Title: Rab7a – Ras-related protein Rab-7a in Rattus norvegicus

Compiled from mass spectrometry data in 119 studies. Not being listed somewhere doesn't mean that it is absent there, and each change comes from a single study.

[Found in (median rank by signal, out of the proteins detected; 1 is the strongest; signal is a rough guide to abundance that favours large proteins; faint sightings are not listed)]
NR8383 cells; rank 110 of 3700 (2 studies, 110 to 120)
INS-1E cells; rank 190 of 6300 (2 studies, 160 to 230)
trigeminal ganglion; rank 190 of 4800 (1 study)
bone marrow mesenchymal stromal cells; rank 240 of 7300 (1 study)
prostate; rank 180 of 3900 (1 study)
cerebral cortex; rank 180 of 3900 (1 study)
Sertoli cells; rank 200 of 4400 (1 study)
NR8383 macrophages; rank 110 of 1300 (1 study)
lung; rank 220 of 5100 (3 studies, 210 to 440)
oligodendrocyte precursor cells; rank 200 of 3400 (1 study)
cortical neurons; rank 220 of 3300 (2 studies, 120 to 320)
INS-1 832/13 cells; rank 220 of 3200 (1 study)
kidney tubules; rank 300 of 5900 (1 study)
glomerulus; rank 320 of 6200 (1 study)
primitive heart tube; rank 370 of 7100 (1 study)
cochlea; rank 200 of 2000 (1 study)
R28 cells; rank 310 of 4200 (1 study)
heart primordium; rank 430 of 7200 (1 study)
kidney; rank 320 of 4000 (6 studies, 220 to 470)
astrocytes; rank 250 of 2200 (2 studies, 170 to 320)
lateral septum; rank 330 of 3800 (1 study)
cultured neuronal cells; rank 430 of 6300 (1 study)
biotube graft; rank 220 of 1600 (1 study)
RCS cells; rank 340 of 3400 (1 study)
spleen; rank 300 of 2600 (1 study)
frontal cortex; rank 460 of 5800 (2 studies, 350 to 560)
cardiac fibroblasts; rank 320 of 2800 (1 study)
hippocampus; rank 420 of 4400 (9 studies, middle half 360 to 500)
INS-1 cells; rank 460 of 5000 (1 study)
spinal cord; rank 490 of 5500 (4 studies, 190 to 1100)
neurointermediate lobe of pituitary; rank 570 of 7400 (2 studies, 380 to 750)
neocortex; rank 400 of 3300 (1 study)
cardiomyocytes; rank 420 of 3500 (4 studies, 360 to 520)
brain; rank 390 of 3000 (8 studies, middle half 260 to 480)
medial amygdala; rank 490 of 4500 (1 study)
cerebellar white matter; rank 550 of 4900 (1 study)
C6 cells; rank 260 of 1100 (2 studies, 230 to 290)
atrial cardiomyocytes; rank 550 of 4400 (1 study)
left atrium; rank 630 of 5600 (1 study)
cardiomyocyte-neuron co-culture; rank 430 of 2500 (1 study)
right atrium; rank 680 of 5700 (1 study)
spermatocytes; rank 610 of 4300 (1 study)
spermatids; rank 610 of 4200 (1 study)
left ventricle; rank 760 of 5400 (1 study)
cerebellum molecular layer; rank 760 of 5100 (1 study)
PC12 cells; rank 640 of 3600 (3 studies, 620 to 750)
nucleus accumbens; rank 820 of 5900 (2 studies, 770 to 880)
testis; rank 590 of 3000 (4 studies, 400 to 900)
medial prefrontal cortex; rank 730 of 4500 (1 study)
heart left ventricle; rank 630 of 3300 (4 studies, 410 to 730)
liver; rank 650 of 3300 (13 studies, middle half 500 to 740)
right ventricle; rank 820 of 5300 (1 study)
colon; rank 500 of 1800 (1 study)
skeletal muscle; rank 600 of 2600 (2 studies, 500 to 700)
urine; rank 520 of 1900 (1 study)
thymus; rank 750 of 3800 (1 study)
heart ventricle; rank 580 of 2100 (1 study)
retina; rank 340 of 690 (1 study)
spinal dorsal horn; rank 540 of 1700 (1 study)
ependymal cells; rank 480 of 1100 (1 study)
heart; rank 780 of 3100 (12 studies, middle half 690 to 820)
muscle; rank 540 of 1400 (1 study)
primary hepatocytes; rank 780 of 2200 (1 study)
bronchoalveolar lavage fluid; rank 570 of 1100 (1 study)
liver microtissues; rank 520 of 880 (1 study)
submandibular gland; rank 1300 of 4700 (1 study)
blood; rank 690 of 1400 (1 study)
cerebrospinal fluid; rank 590 of 990 (1 study)
visual cortex; rank 980 of 1900 (1 study)

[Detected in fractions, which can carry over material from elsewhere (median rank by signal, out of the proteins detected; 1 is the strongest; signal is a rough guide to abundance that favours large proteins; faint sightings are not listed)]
L6 myoblasts, membranes; rank 86 of 6200 (1 study)
BxPC-3 cells, extracellular vesicles (Homo sapiens with Rattus norvegicus); rank 60 of 960 (1 study)
brain, synaptic vesicles; rank 98 of 2300 (2 studies, 80 to 120)
INS-1E cells, membranes; rank 240 of 9300 (1 study)
frontal cortex, synaptosomes; rank 260 of 6700 (1 study)
C6 cells, extracellular vesicles; rank 40 of 140 (1 study)
hippocampus, synaptosomes; rank 170 of 2100 (1 study)
liver, microsomes; rank 320 of 5400 (1 study)
cultured neurons, membranes; rank 220 of 2300 (1 study)
INS-1E cells, nucleus; rank 440 of 9300 (1 study)
cardiomyocytes, membranes and myofilaments; rank 180 of 1500 (1 study)
INS-1E cells, cytoplasm; rank 400 of 6800 (1 study)
hippocampus, synaptoneurosomes; rank 370 of 3800 (1 study)
prefrontal cortex, synaptosol; rank 190 of 850 (1 study)
right ventricle, mitochondria; rank 340 of 2500 (1 study)
striatum, membranes; rank 340 of 2400 (1 study)
outer renal cortex, depleted of abundant proteins; rank 280 of 1500 (1 study)
spermatids, manchette; rank 310 of 1700 (1 study)
juxtamedullary renal cortex, depleted of abundant proteins; rank 300 of 1500 (1 study)
prefrontal cortex, synaptosomes; rank 350 of 1800 (1 study)
PC12 cells, culture medium; rank 430 of 1600 (2 studies, 310 to 550)
NCI-H358 cells in decellularized lung scaffold, extracellular matrix extract (Homo sapiens with Rattus norvegicus); rank 750 of 3000 (1 study)

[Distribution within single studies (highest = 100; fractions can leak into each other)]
brain 100, kidney 95, lung 88, spleen 61, down to heart 25
kidney 100, lung 76, skeletal muscle 47, testis 34
kidney 100, brain 92, liver 54, testis 46

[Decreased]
7-day myotubes vs undifferentiated myoblasts, in membrane-enriched fraction of rat L6 myoblast cell line differentiated into myotubes: 1.7× (n=3)

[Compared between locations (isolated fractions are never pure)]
synaptic vesicle fraction vs synaptosome fraction, in Rattus norvegicus brain: 5× higher (n=3)
brain vs liver, in Rattus norvegicus: 1.6× higher (n=3)
cytoplasm vs total lysate, in Rattus norvegicus INS-1E cells: 1.5× lower (n=3)
kidney vs liver, in Rattus norvegicus: 1.7× higher (n=3)
liver vs brain, in Rattus norvegicus: 2.1× lower (n=8, technical repeats)
skeletal muscle vs liver, both fresh frozen, in Rattus norvegicus: 1.6× lower (n=4)
leg muscle vs kidney, in Rattus norvegicus: 2× lower (n=4)
testis vs kidney, in Rattus norvegicus: 2.9× lower (n=4)